Title: Rala Ras-related protein Ral-A in Rattus norvegicus

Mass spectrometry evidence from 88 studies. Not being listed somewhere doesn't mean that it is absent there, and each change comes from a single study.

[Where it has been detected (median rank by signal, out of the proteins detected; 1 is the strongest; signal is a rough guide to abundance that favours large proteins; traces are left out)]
• spinal cord: #350 of 6200 (3 studies, 230 to 890)
• cerebral cortex: #280 of 3900 (1 study)
• glomerulus: #380 of 6200 (1 study)
• cortical neurons: #350 of 3300 (2 studies, 210 to 490)
• medial amygdala: #420 of 4500 (1 study)
• kidney tubules: #570 of 5900 (1 study)
• oligodendrocyte precursor cells: #480 of 3400 (1 study)
• brain: #450 of 3000 (8 studies, middle half 240 to 540)
• lung: #700 of 5100 (3 studies, 310 to 2400)
• neocortex: #560 of 3300 (1 study)
• spleen: #530 of 2600 (1 study)
• hippocampus: #670 of 4200 (10 studies, middle half 530 to 810)
• NR8383 cells: #810 of 6000 (1 study)
• atrial cardiomyocytes: #720 of 4400 (1 study)
• nucleus accumbens: #840 of 5900 (2 studies, 410 to 1300)
• lateral septum: #680 of 3800 (1 study)
• spinal dorsal horn: #460 of 1700 (1 study)
• kidney: #790 of 4000 (6 studies, 500 to 1300)
• cultured neuronal cells: #1000 of 6300 (1 study)
• R28 cells: #860 of 4200 (1 study)
• testis: #770 of 3000 (4 studies, 510 to 1100)
• blood: #520 of 1400 (1 study)
• trigeminal ganglion: #1000 of 4800 (1 study)
• cochlea: #690 of 2000 (1 study)
• frontal cortex: #1200 of 5800 (2 studies, 510 to 1800)
• medial prefrontal cortex: #1100 of 4500 (1 study)
• skeletal muscle: #830 of 2600 (2 studies, 670 to 980)
• cardiomyocytes: #970 of 3500 (4 studies, 730 to 1400)
• left ventricle: #1200 of 5400 (1 study)
• INS-1 832/13 cells: #980 of 3200 (1 study)
• right ventricle: #1300 of 5300 (1 study)
• right atrium: #1300 of 5700 (1 study)
• left atrium: #1300 of 5600 (1 study)
• heart ventricle: #840 of 2100 (1 study)
• INS-1E cells: #1600 of 6300 (2 studies, 1500 to 1700)
• Sertoli cells: #1400 of 4400 (1 study)
• visual cortex: #910 of 1900 (1 study)
• heart: #1300 of 4000 (11 studies, middle half 1100 to 1600)
• urine: #940 of 1900 (1 study)
• liver: #1300 of 3400 (6 studies, 920 to 2500)
• colon: #980 of 1800 (1 study)
• heart left ventricle: #1300 of 3300 (3 studies, 1000 to 1700)
• neurointermediate lobe of pituitary: #2100 of 7400 (2 studies, 1400 to 2800)
• bone marrow mesenchymal stromal cells: #2200 of 7300 (1 study)
• muscle: #990 of 1400 (1 study)
• spermatids: #1800 of 4200 (1 study)
• spermatocytes: #1800 of 4300 (1 study)
• PC12 cells: #1900 of 3600 (1 study)
• INS-1 cells: #2200 of 5000 (1 study)
• primitive heart tube: #2700 of 7100 (1 study)
• cardiac fibroblasts: #1700 of 2800 (1 study)
• cardiomyocyte-neuron co-culture: #1600 of 2500 (1 study)
• heart primordium: #2900 of 7200 (1 study)
• astrocytes: #2200 of 3700 (1 study)
• thymus: #2200 of 3800 (1 study)

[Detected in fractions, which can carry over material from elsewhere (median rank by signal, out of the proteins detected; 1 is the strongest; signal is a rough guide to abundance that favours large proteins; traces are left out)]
• brain, synaptic vesicles: #120 of 2300 (2 studies, 100 to 140)
• L6 myoblasts, membranes: #280 of 6200 (1 study)
• hippocampus, synaptoneurosomes: #240 of 3800 (1 study)
• prefrontal cortex, non-synaptic mitochondria: #220 of 960 (1 study)
• cultured neurons, membranes: #390 of 2300 (1 study)
• striatum, membranes: #520 of 2400 (1 study)
• cardiomyocytes, membranes and myofilaments: #410 of 1500 (1 study)
• INS-1E cells, membranes: #1100 of 9300 (1 study)
• right ventricle, mitochondria: #570 of 2500 (1 study)
• hippocampus, synaptosomes: #570 of 2100 (1 study)
• frontal cortex, synaptosomes: #1300 of 6700 (1 study)
• INS-1E cells, nucleus: #1700 of 9300 (1 study)

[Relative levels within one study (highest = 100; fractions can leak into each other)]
• brain 100, lung 38, heart 35, kidney 30, down to liver 12
• brain 100, kidney 32, testis 29, liver 13
• fractions of INS-1E cells: membranes 100, whole 70, nucleus 69, cytoplasm 3

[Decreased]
• TNBS-induced ulcerative colitis vs untreated control [colon tissue of rats]: 1.5-fold (n=3)
• 3 days of differentiation vs undifferentiated myoblasts [membrane-enriched fraction of rat L6 myoblast cell line differentiated into myotubes]: 1.4-fold (n=3)
• 7-day myotubes vs undifferentiated myoblasts [membrane-enriched fraction of rat L6 myoblast cell line differentiated into myotubes]: 1.5-fold (n=3)
• 24 h after oleic acid vs before treatment [lung tissue of rats]: 1.5-fold (n=3)

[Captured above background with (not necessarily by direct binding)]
• UV crosslinking vs no UV, after pacSph labelling [streptavidin pull-downs of pacSph-labelled sphingolipid-protein complexes from Sgpl1-knockout rat Ins1E cells]: 6.1-fold (n=4, technical repeats)

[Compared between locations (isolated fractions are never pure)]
• synaptic vesicle fraction vs synaptosome fraction [Rattus norvegicus brain]: 2.8-fold higher (n=3)
• brain vs liver [Rattus norvegicus]: 8.1-fold higher (n=3)
• cardiac fibroblasts vs cardiomyocytes [Rattus norvegicus]: 1.7-fold lower (n=3)
• cytoplasm vs total lysate [Rattus norvegicus INS-1E cells]: 26-fold lower (n=3)
• kidney vs liver [Rattus norvegicus]: 2.6-fold higher (n=3)
• liver vs brain [Rattus norvegicus]: 9-fold lower (n=8, technical repeats)
• skeletal muscle vs liver, both fresh frozen [Rattus norvegicus]: 2.6-fold higher (n=4)
• skeletal muscle vs heart [Rattus norvegicus]: 2.2-fold lower (n=8, technical repeats)
• testis vs liver, both fresh frozen [Rattus norvegicus]: 2.8-fold higher (n=4)
• testis vs liver [Rattus norvegicus]: 2.3-fold higher (n=3)